**gltX, Glutamate--tRNA ligase, Clostridioides difficile [Q18CD6]**

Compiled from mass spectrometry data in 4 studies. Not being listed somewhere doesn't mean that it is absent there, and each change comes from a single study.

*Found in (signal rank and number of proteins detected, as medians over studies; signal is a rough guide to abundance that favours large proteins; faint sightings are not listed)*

* cultured cells  no. 260 of 1600 (3 studies, 190 to 450)
* cultured cells (Clostridioides difficile with Agathobacter rectalis)  no. 340 of 1700 (1 study)
* spores  no. 380 of 1100 (1 study)